== Homo sapiens RALYL – RNA-binding Raly-like protein ==

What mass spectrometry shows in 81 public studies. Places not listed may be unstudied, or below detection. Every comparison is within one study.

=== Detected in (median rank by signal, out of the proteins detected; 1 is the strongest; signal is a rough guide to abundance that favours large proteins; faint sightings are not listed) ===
VL-17A cells — rank 120 of 6100 (1 study)
KM12 cells — rank 180 of 6700 (1 study)
OPM-2 cells — rank 310 of 8100 (1 study)
LP-1 cells — rank 340 of 8100 (1 study)
tumor interstitial fluid — rank 280 of 2200 (1 study)
SK-MEL-2 cells — rank 470 of 6600 (1 study)
melanoma — rank 630 of 7300 (1 study)
oral squamous cell carcinoma — rank 520 of 4600 (1 study)
prostate cancer cells — rank 790 of 9600 (1 study)
MelJuSo cells — rank 700 of 6700 (1 study)
endometrium — rank 560 of 4000 (1 study)
spleen — rank 600 of 3200 (1 study)
decidua — rank 460 of 1900 (1 study)
neurons — rank 830 of 5800 (1 study)
iPSC-derived astrocytes — rank 970 of 6900 (2 studies, 930 to 1000)
ovary — rank 750 of 3600 (2 studies, 640 to 860)
PEO1 cells — rank 1100 of 6300 (1 study)
medulloblastoma tumor — rank 1300 of 8300 (1 study)
metastatic pancreatic ductal adenocarcinoma tumor — rank 1200 of 7000 (1 study)
intestinal organoid monolayers — rank 1200 of 6300 (1 study)
placenta — rank 760 of 2500 (1 study)
adrenal gland — rank 1200 of 6300 (3 studies, 940 to 4600)
double-positive cells — rank 1200 of 5800 (1 study)
LPS141 cells — rank 1300 of 6600 (1 study)
choroid plexus organoids — rank 1300 of 6300 (1 study)
KCNR cells — rank 1500 of 8700 (1 study)
intestinal organoid monolayers (Homo sapiens with microbial community) — rank 1300 of 6300 (1 study)
medulloblastoma — rank 1600 of 7700 (2 studies, 1300 to 1900)
PC-3 cells — rank 1500 of 6900 (3 studies, 1400 to 2700)
OVCAR-3 cells — rank 1600 of 7300 (1 study)
A431 cells — rank 1700 of 7900 (1 study)
bronchoalveolar lavage fluid — rank 1300 of 4600 (1 study)
iPSC-derived dopaminergic neurons — rank 1900 of 8800 (1 study)
iPSC-derived neural stem cells (Homo sapiens with Zika virus) — rank 790 of 1500 (1 study)
cardiac organoids — rank 1700 of 6600 (1 study)
Mast97 cells — rank 2000 of 8700 (1 study)
MAST109 cells — rank 2000 of 8700 (1 study)
neural progenitor cells — rank 1700 of 5700 (1 study)
dentate gyrus — rank 1600 of 4900 (1 study)
telencephalic organoids — rank 1700 of 5900 (1 study)
MO3.13 cells — rank 950 of 1700 (2 studies, 780 to 1100)
appendix — rank 1100 of 2000 (1 study)
22Rv1 cells — rank 1800 of 5800 (2 studies, 1500 to 2100)
chorionic villi — rank 930 of 1500 (1 study)
iPSC-derived neurons — rank 2200 of 7600 (2 studies, 1300 to 3200)
NCI-H2030 cells — rank 2100 of 6200 (1 study)
prefrontal cortex — rank 2400 of 8500 (1 study)
occipital cortex — rank 1600 of 3800 (1 study)
pancreas — rank 1700 of 4200 (2 studies, 570 to 2900)
colon organoids — rank 2400 of 7500 (1 study)
LUHMES cells — rank 1900 of 4700 (2 studies, 1400 to 2300)
medulla oblongata — rank 1500 of 2900 (1 study)
OCI cells — rank 1500 of 2900 (1 study)
white matter — rank 2300 of 6900 (1 study)
prostate — rank 1400 of 2500 (1 study)
KM12SM cells — rank 2300 of 6700 (1 study)
OV231 cells — rank 2500 of 7200 (1 study)
skeletal muscle — rank 1700 of 3300 (2 studies, 1200 to 2100)
iPSC-derived cortical neurons — rank 2100 of 4600 (1 study)
anus — rank 1500 of 2600 (1 study)
aortic valve — rank 2000 of 3800 (1 study)
colon goblet cells — rank 2700 of 6800 (1 study)
mesangial cells — rank 2900 of 6800 (1 study)
cerebellum — rank 2200 of 3800 (3 studies, 1300 to 2400)
Purkinje cells — rank 2100 of 3400 (1 study)
frontal cortex — rank 2700 of 5300 (2 studies, 2100 to 3200)
Huh7 cells (Homo sapiens with MERS coronavirus) — rank 3200 of 6900 (1 study)
temporal cortex — rank 2700 of 4800 (2 studies, 1900 to 3400)
cerebral cortex — rank 3000 of 6200 (2 studies, 2700 to 3400)
SW620 cells — rank 3200 of 6800 (1 study)
iPSC-derived neural cells — rank 3600 of 8300 (1 study)
NCI-H660 cells — rank 4000 of 9500 (1 study)
iPSC-derived neuronal cells — rank 3600 of 7600 (1 study)
brain — rank 3000 of 5100 (2 studies, 1700 to 4400)
NCI-H1975 cells — rank 4000 of 7900 (1 study)
Huh7 cells — rank 3900 of 7200 (2 studies, 3300 to 4400)
mesenchymal stem cells — rank 3900 of 6800 (1 study)
Huh7 cells (Homo sapiens with SARS coronavirus) — rank 3800 of 6500 (1 study)
BLM cells — rank 4300 of 7700 (1 study)
KM12C cells — rank 4500 of 6800 (1 study)
Huh7 cells (Homo sapiens with Severe acute respiratory syndrome coronavirus 2) — rank 4800 of 7600 (1 study)
293T cells — rank 5100 of 7600 (1 study)
induced neurons — rank 5300 of 8100 (2 studies, 4300 to 6200)
293T cells (Homo sapiens with Severe acute respiratory syndrome coronavirus 2) — rank 5200 of 7600 (1 study)
SNU-C5 cells (Homo sapiens with Escherichia coli) — rank 5800 of 9100 (1 study)
SNU-C5 cells — rank 5500 of 8000 (1 study)
D283 Med cells — rank 6500 of 9600 (1 study)

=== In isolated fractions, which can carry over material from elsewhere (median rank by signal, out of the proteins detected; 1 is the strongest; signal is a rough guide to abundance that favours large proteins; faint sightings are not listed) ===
foreskin fibroblasts, nucleus — rank 110 of 4500 (1 study)
glioblastoma cells, mitochondria-associated membranes — rank 580 of 7500 (1 study)
cerebral cortex, sarkosyl-insoluble fraction — rank 420 of 1800 (1 study)
angular gyrus, sarkosyl-insoluble fraction — rank 2000 of 7500 (1 study)

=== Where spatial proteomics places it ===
nucleus — NCI-H1975 cells

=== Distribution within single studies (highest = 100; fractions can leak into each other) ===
HCC1569 cells 100, HCC70 cells 96, LCC2 cells 72, MCF7 cells 67, down to BT-549 cells 45

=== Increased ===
10-week cortical organoids differentiated from human induced pluripotent stem cells vs human induced pluripotent stem cells (UCLiOO017-A-1 line) | cortical organoids (IDMA medium) vs undifferentiated iPSCs | quantified only in IDMA organoid (n=3)
10-week cortical organoids differentiated from human induced pluripotent stem cells vs human induced pluripotent stem cells (UCLiOO017-A-1 line) | cortical organoids (BrainPhys medium) vs undifferentiated iPSCs | quantified only in BrainPhys organoid (n=3)
human HMC3 microglial cells | narciclasine (24 h) vs DMSO | 1.5x (n=3)
human KOLF2.1J iPSCs differentiated into neurons in culture | day 28 of neuronal differentiation vs undifferentiated iPSCs | quantified only in day 28 (n=5)
early-stage non-small cell lung cancer tumours | large cell neuroendocrine carcinoma vs adenocarcinoma | 1.4x (n=10)

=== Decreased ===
human 22Rv1 prostate cancer cells vs human RWPE-1 benign prostate epithelial cells | 22Rv1 prostate cancer cells vs benign RWPE-1 cells, both in MEM | 3.1x (n=3)
human DU145 prostate cancer cells | menadione vs untreated | 1.6x (n=4)
human LNCaP prostate cancer cells vs human RWPE-1 benign prostate epithelial cells | LNCaP prostate cancer cells vs benign RWPE-1 cells, both in MEM | 2.4x (n=3)
human MDA-MB-231 breast cancer cells | palbociclib (7 days) vs DMSO, in serum-containing medium | 1.3x (n=2)
hSYN1::dTomato-positive cells FACS-sorted from telencephalic organoids grown from human H9 dual reporter stem cells | day 120 vs day 40 in hSYN1::dTomato+ neurons | 1.4x (n=3)
human OVCAR3 ovarian cancer cells | wheldone (1 µM, 24 h) vs DMSO | 1.7x (n=3)
human PC3 prostate cancer cells vs human RWPE-1 benign prostate epithelial cells | PC3 prostate cancer cells vs benign RWPE-1 cells, both in MEM | 1.9x (n=3)

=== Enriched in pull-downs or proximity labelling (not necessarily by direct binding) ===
anti-IgG, anti-CXXC1 and anti-SETD1 immunoprecipitations from human multiple myeloma cells | CXXC1 pull-down vs IgG control | 3.3x (n=4)

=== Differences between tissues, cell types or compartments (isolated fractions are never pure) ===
Homo sapiens | hSYN1::dTomato+ neurons vs SOX2::EGFP+ progenitors at day 40 | 1.8x higher (n=3)
Homo sapiens | hSYN1::dTomato+ neurons vs SOX2::EGFP+ progenitors at day 60 | 1.7x higher (n=3)